== Cell-surface glycoproteins of resting primary human blood B cells [1-190 of 381] ==

B cells were purified from human peripheral blood and sorted as live CD19+ cells without virus exposure. Their plasma membrane glycoproteins were tagged by mild periodate oxidation of sialic acids and aminooxy-biotin labelling, captured on streptavidin, and quantified with isobaric tags. These cells serve as the uninfected baseline for a time course of Epstein-Barr virus infection.

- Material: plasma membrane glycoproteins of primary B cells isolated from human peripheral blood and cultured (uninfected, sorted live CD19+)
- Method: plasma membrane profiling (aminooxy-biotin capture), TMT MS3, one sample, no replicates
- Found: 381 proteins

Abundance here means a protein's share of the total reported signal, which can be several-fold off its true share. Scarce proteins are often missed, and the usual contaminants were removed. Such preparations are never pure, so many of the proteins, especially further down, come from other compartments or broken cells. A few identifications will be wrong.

Receptor-type tyrosine-protein phosphatase C (PTPRC) [P08575]: 120000 ppm; B-cell receptor CD22 (CD22) [P20273]: 39000 ppm; Lymphocyte antigen 75 (LY75) [O60449]: 32000 ppm; CD44 antigen (CD44) [P16070]: 21000 ppm; Complement receptor type 1 (CR1) [P17927]: 20000 ppm; NADPH oxidase 2 (CYBB) [P04839]: 19000 ppm; HLA class I histocompatibility antigen, A alpha chain (HLA-A) [P04439]: 19000 ppm; Leukocyte antigen CD37 (CD37) [P11049]: 18000 ppm; Complement receptor type 2 (CR2) [P20023]: 18000 ppm; Choline transporter-like protein 2 (SLC44A2) [Q8IWA5]: 15000 ppm; Integrin alpha-L (ITGAL) [P20701]: 14000 ppm; Intercellular adhesion molecule 3 (ICAM3) [P32942]: 13000 ppm; Integrin beta-2 (ITGB2) [P05107]: 13000 ppm; Cell surface hyaluronidase CEMIP2 (CEMIP2) [Q9UHN6]: 12000 ppm; Complement decay-accelerating factor (CD55) [P08174]: 11000 ppm; CD180 antigen (CD180) [Q99467]: 11000 ppm; Immunoglobulin heavy constant delta (IGHD) [P01880]: 11000 ppm; Solute carrier family 12 member 6 (SLC12A6) [Q9UHW9]: 9900 ppm; Platelet endothelial cell adhesion molecule (PECAM1) [P16284]: 9700 ppm; Integrin beta-1 (ITGB1) [P05556]: 9300 ppm; B-lymphocyte antigen CD19 (CD19) [P15391]: 8900 ppm; Leukocyte immunoglobulin-like receptor subfamily B member 1 (LILRB1) [Q8NHL6]: 8800 ppm; Guanine nucleotide-binding protein G(i) subunit alpha-2 (GNAI2) [P04899]: 8300 ppm; Integrin alpha-4 (ITGA4) [P13612]: 8200 ppm; HLA class II histocompatibility antigen, DRB1 beta chain (HLA-DRB1) [P01911]: 7700 ppm; C-X-C chemokine receptor type 5 (CXCR5) [P32302]: 7200 ppm; Intercellular adhesion molecule 2 (ICAM2) [P13598]: 7000 ppm.
Unconventional myosin-Ig (MYO1G) [B0I1T2]: 6700 ppm; HLA class I histocompatibility antigen, C alpha chain (HLA-C) [P10321]: 6600 ppm; Signaling threshold-regulating transmembrane adapter 1 (SIT1) [Q9Y3P8]: 6500 ppm; Membrane cofactor protein (CD46) [P15529]: 5900 ppm; Ras-related C3 botulinum toxin substrate 1 (RAC1) [P63000]: 5800 ppm; Integrin beta-7 (ITGB7) [P26010]: 5600 ppm; C-C chemokine receptor type 6 (CCR6) [P51684]: 5400 ppm; Glyceraldehyde-3-phosphate dehydrogenase (GAPDH) [P04406]: 5300 ppm; Neuroplastin (NPTN) [Q9Y639]: 5000 ppm; SLAM family member 6 (SLAMF6) [Q96DU3]: 5000 ppm; T-cell surface glycoprotein CD1c (CD1C) [P29017]: 5000 ppm; B-cell antigen receptor complex-associated protein beta chain (CD79B) [P40259]: 4900 ppm; T-cell surface glycoprotein CD5 (CD5) [P06127]: 4700 ppm; Filamin-A (FLNA) [P21333]: 4600 ppm; Leukocyte surface antigen CD47 (CD47) [Q08722]: 4500 ppm; Multidrug resistance-associated protein 1 (ABCC1) [P33527]: 4300 ppm; Tyrosine-protein kinase JAK1 (JAK1) [P23458]: 4300 ppm; CD48 antigen (CD48) [P09326]: 4300 ppm; Elongation factor 1-alpha 2 (EEF1A2) [Q05639]: 4100 ppm; L-selectin (SELL) [P14151]: 4100 ppm; HLA class II histocompatibility antigen, DP beta 1 chain (HLA-DPB1) [P04440]: 4100 ppm; Tyrosine-protein kinase Lyn (LYN) [P07948]: 4000 ppm; Tumor necrosis factor receptor superfamily member 5 (CD40) [P25942]: 4000 ppm; Semaphorin-4D (SEMA4D) [Q92854]: 3900 ppm; Protein kinase C beta type (PRKCB) [P05771]: 3900 ppm; Solute carrier family 12 member 2 (SLC12A2) [P55011]: 3900 ppm; Anoctamin-6 (ANO6) [Q4KMQ2]: 3800 ppm.
Complement C4-A (C4A) [P0C0L4]: 3600 ppm; ATP-dependent translocase ABCB1 (ABCB1) [P08183]: 3600 ppm; HLA class II histocompatibility antigen gamma chain (CD74) [P04233]: 3500 ppm; HLA class I histocompatibility antigen, B alpha chain (HLA-B) [P01889]: 3400 ppm; Transient receptor potential cation channel subfamily V member 2 (TRPV2) [Q9Y5S1]: 3400 ppm; Endoplasmic reticulum chaperone BiP (HSPA5) [P11021]: 3400 ppm; Tumor necrosis factor receptor superfamily member 13C (TNFRSF13C) [Q96RJ3]: 3300 ppm; Leukocyte surface antigen CD53 (CD53) [P19397]: 3300 ppm; Integrin alpha-M (ITGAM) [P11215]: 3300 ppm; HLA class II histocompatibility antigen, DQ alpha 1 chain (HLA-DQA1) [P01909]: 3200 ppm; Heat shock cognate 71 kDa protein (HSPA8) [P11142]: 3100 ppm; Raftlin (RFTN1) [Q14699]: 3100 ppm; 5'-nucleotidase (NT5E) [P21589]: 3100 ppm; ADP/ATP translocase 3 (SLC25A6) [P12236]: 3000 ppm; Embigin (EMB) [Q6PCB8]: 3000 ppm; Annexin A2 (ANXA2) [P07355]: 3000 ppm; ADP-ribosyl cyclase/cyclic ADP-ribose hydrolase 1 (CD38) [P28907]: 2800 ppm; CD166 antigen (ALCAM) [Q13740]: 2800 ppm; Solute carrier family 2, facilitated glucose transporter member 5 (SLC2A5) [P22732]: 2800 ppm; Protein EVI2B (EVI2B) [P34910]: 2700 ppm; Bromodomain-containing protein 9 (BRD9) [Q9H8M2]: 2700 ppm; B-cell antigen receptor complex-associated protein alpha chain (CD79A) [P11912]: 2700 ppm; 60 kDa heat shock protein, mitochondrial (HSPD1) [P10809]: 2600 ppm; Receptor-type tyrosine-protein phosphatase eta (PTPRJ) [Q12913]: 2600 ppm; Anion exchange protein 2 (SLC4A2) [P04920]: 2600 ppm; Beta-galactoside alpha-2,6-sialyltransferase 1 (ST6GAL1) [P15907]: 2500 ppm; Adhesion G protein-coupled receptor E5 (ADGRE5) [P48960]: 2500 ppm.
Endothelin-converting enzyme 1 (ECE1) [P42892]: 2500 ppm; Receptor-type tyrosine-protein phosphatase alpha (PTPRA) [P18433]: 2400 ppm; Sodium bicarbonate cotransporter 3 (SLC4A7) [Q9Y6M7]: 2400 ppm; Disintegrin and metalloproteinase domain-containing protein 17 (ADAM17) [P78536]: 2300 ppm; HLA class II histocompatibility antigen, DQ beta 1 chain (HLA-DQB1) [P01920]: 2300 ppm; Intercellular adhesion molecule 1 (ICAM1) [P05362]: 2300 ppm; Guanine nucleotide-binding protein subunit alpha-13 (GNA13) [Q14344]: 2300 ppm; Suppressor of tumorigenicity 14 protein (ST14) [Q9Y5Y6]: 2200 ppm; Cell cycle control protein 50A (TMEM30A) [Q9NV96]: 2200 ppm; Sodium/potassium-transporting ATPase subunit beta-3 (ATP1B3) [P54709]: 2200 ppm; Solute carrier family 2, facilitated glucose transporter member 3 (SLC2A3) [P11169]: 2200 ppm; Leucyl-cystinyl aminopeptidase (LNPEP) [Q9UIQ6]: 2200 ppm; Amino acid transporter heavy chain SLC3A2 (SLC3A2) [P08195]: 2200 ppm; Low affinity immunoglobulin epsilon Fc receptor (FCER2) [P06734]: 2100 ppm; Protein tyrosine phosphatase receptor type C-associated protein (PTPRCAP) [Q14761]: 2100 ppm; Vimentin (VIM) [P08670]: 2100 ppm; Histone H3.1 (H3C1) [P68431]: 2100 ppm; Serine/arginine-rich splicing factor 3 (SRSF3) [P84103]: 2000 ppm; 14-3-3 protein epsilon (YWHAE) [P62258]: 2000 ppm; HLA class II histocompatibility antigen, DR alpha chain (HLA-DRA) [P01903]: 2000 ppm; Talin-1 (TLN1) [Q9Y490]: 2000 ppm; Immunoglobulin superfamily member 8 (IGSF8) [Q969P0]: 1900 ppm; Plexin-B2 (PLXNB2) [O15031]: 1900 ppm; Cation-independent mannose-6-phosphate receptor (IGF2R) [P11717]: 1900 ppm; Protein disulfide-isomerase (P4HB) [P07237]: 1900 ppm; G-protein coupled receptor 183 (GPR183) [P32249]: 1900 ppm; Polyubiquitin-C (UBC) [P0CG48]: 1800 ppm.
C-X-C chemokine receptor type 4 (CXCR4) [P61073]: 1800 ppm; Basigin (BSG) [P35613]: 1800 ppm; Rho-related GTP-binding protein RhoG (RHOG) [P84095]: 1700 ppm; Histone H4 (H4C1) [P62805]: 1600 ppm; Endoplasmin (HSP90B1) [P14625]: 1600 ppm; Pyruvate kinase PKM (PKM) [P14618]: 1600 ppm; Butyrophilin subfamily 3 member A3 (BTN3A3) [O00478]: 1600 ppm; Plexin-C1 (PLXNC1) [O60486]: 1600 ppm; Solute carrier family 25 member 3 (SLC25A3) [Q00325]: 1600 ppm; Leukocyte-associated immunoglobulin-like receptor 1 (LAIR1) [Q6GTX8]: 1500 ppm; Pyruvate carboxylase, mitochondrial (PC) [P11498]: 1500 ppm; T-cell differentiation antigen CD6 (CD6) [P30203]: 1500 ppm; Fructose-bisphosphate aldolase A (ALDOA) [P04075]: 1400 ppm; Tyrosine-protein phosphatase non-receptor type substrate 1 (SIRPA) [P78324]: 1400 ppm; Coronin-1A (CORO1A) [P31146]: 1400 ppm; Triosephosphate isomerase (TPI1) [P60174]: 1400 ppm; Nucleophosmin (NPM1) [P06748]: 1400 ppm; Cofilin-1 (CFL1) [P23528]: 1400 ppm; Neuroblast differentiation-associated protein AHNAK (AHNAK) [Q09666]: 1400 ppm; Alpha-enolase (ENO1) [P06733]: 1400 ppm; Stress-70 protein, mitochondrial (HSPA9) [P38646]: 1300 ppm; Talin-2 (TLN2) [Q9Y4G6]: 1300 ppm; HLA class II histocompatibility antigen, DM beta chain (HLA-DMB) [P28068]: 1300 ppm; P-selectin glycoprotein ligand 1 (SELPLG) [Q14242]: 1300 ppm; Ras-related protein Rap-1A (RAP1A) [P62834]: 1300 ppm; Solute carrier family 2, facilitated glucose transporter member 1 (SLC2A1) [P11166]: 1300 ppm; Tyrosine-protein kinase Lck (LCK) [P06239]: 1300 ppm.
Guanine nucleotide-binding protein G(i) subunit alpha-3 (GNAI3) [P08754]: 1300 ppm; Myosin-9 (MYH9) [P35579]: 1300 ppm; Peroxiredoxin-1 (PRDX1) [Q06830]: 1300 ppm; Arginine and glutamate-rich protein 1 (ARGLU1) [Q9NWB6]: 1200 ppm; Fibronectin (FN1) [P02751]: 1200 ppm; RNA-binding protein 39 (RBM39) [Q14498]: 1200 ppm; Plastin-2 (LCP1) [P13796]: 1200 ppm; Guanine nucleotide-binding protein subunit beta-4 (GNB4) [Q9HAV0]: 1200 ppm; Rho GTPase-activating protein 45 (ARHGAP45) [Q92619]: 1200 ppm; Transmembrane channel-like protein 8 (TMC8) [Q8IU68]: 1200 ppm; Junctional adhesion molecule A (F11R) [Q9Y624]: 1200 ppm; Tropomyosin beta chain (TPM2) [P07951]: 1200 ppm; Profilin-1 (PFN1) [P07737]: 1200 ppm; Cation-dependent mannose-6-phosphate receptor (M6PR) [P20645]: 1100 ppm; Interleukin-10 receptor subunit beta (IL10RB) [Q08334]: 1100 ppm; B- and T-lymphocyte attenuator (BTLA) [Q7Z6A9]: 1100 ppm; Putative RNA-binding protein Luc7-like 2 (LUC7L2) [Q9Y383]: 1100 ppm; Peptidyl-prolyl cis-trans isomerase A (PPIA) [P62937]: 1100 ppm; Interferon gamma receptor 1 (IFNGR1) [P15260]: 1100 ppm; Sodium/hydrogen exchanger 1 (SLC9A1) [P19634]: 1100 ppm; T-lymphocyte surface antigen Ly-9 (LY9) [Q9HBG7]: 1100 ppm; Serine/threonine-protein kinase 10 (STK10) [O94804]: 1100 ppm; Calreticulin (CALR) [P27797]: 1000 ppm; 14-3-3 protein zeta/delta (YWHAZ) [P63104]: 1000 ppm; Tumor necrosis factor receptor superfamily member 14 (TNFRSF14) [Q92956]: 1000 ppm; Tyrosine-protein phosphatase non-receptor type 6 (PTPN6) [P29350]: 1000 ppm; CD59 glycoprotein (CD59) [P13987]: 990 ppm.
Anthrax toxin receptor 2 (ANTXR2) [P58335]: 980 ppm; Tropomodulin-2 (TMOD2) [Q9NZR1]: 970 ppm; Elongation factor Tu, mitochondrial (TUFM) [P49411]: 960 ppm; Trem-like transcript 2 protein (TREML2) [Q5T2D2]: 920 ppm; Protein Niban 3 (NIBAN3) [Q86XR2]: 920 ppm; Sphingosine 1-phosphate receptor 4 (S1PR4) [O95977]: 900 ppm; Prelamin-A/C (LMNA) [P02545]: 880 ppm; Plexin-A1 (PLXNA1) [Q9UIW2]: 870 ppm; B-cell differentiation antigen CD72 (CD72) [P21854]: 870 ppm; Carbamoyl-phosphate synthase [ammonia], mitochondrial (CPS1) [P31327]: 870 ppm; Serine/arginine-rich splicing factor 1 (SRSF1) [Q07955]: 860 ppm; Sodium/potassium-transporting ATPase subunit alpha-1 (ATP1A1) [P05023]: 850 ppm; ATP-binding cassette sub-family C member 4 (ABCC4) [O15439]: 850 ppm; Small ribosomal subunit protein uS3 (RPS3) [P23396]: 840 ppm; Elongation factor 2 (EEF2) [P13639]: 830 ppm; 14-3-3 protein sigma (SFN) [P31947]: 810 ppm; Syntaxin-binding protein 3 (STXBP3) [O00186]: 800 ppm; Transmembrane channel-like protein 6 (TMC6) [Q7Z403]: 800 ppm; Plastin-3 (PLS3) [P13797]: 790 ppm; Actin, cytoplasmic 1 (ACTB) [P60709]: 790 ppm; Adenylate cyclase type 7 (ADCY7) [P51828]: 750 ppm; Large neutral amino acids transporter small subunit 4 (SLC43A2) [Q8N370]: 750 ppm; Tropomyosin alpha-4 chain (TPM4) [P67936]: 740 ppm; Ezrin (EZR) [P15311]: 730 ppm; Neural cell adhesion molecule L1-like protein (CHL1) [O00533]: 730 ppm; GTP-binding nuclear protein Ran (RAN) [P62826]: 730 ppm; Calcium release-activated calcium channel protein 1 (ORAI1) [Q96D31]: 710 ppm.
Tubulin alpha-1B chain (TUBA1B) [P68363]: 700 ppm.

The list is led by leukocyte surface receptors such as CD45 (PTPRC), CD22, DEC-205 (LY75), CD44 and the complement receptors CR1 and CR2, along with class I and II HLA molecules and leukocyte integrins, which fits naive, IgD-bearing blood B cells. Some intracellular proteins such as GAPDH, ribosomal proteins and the mitochondrial carrier SLC25A3 also appear, reflecting carryover typical of surface-capture methods. Values are each protein's share of the total signal in the sample, not absolute amounts.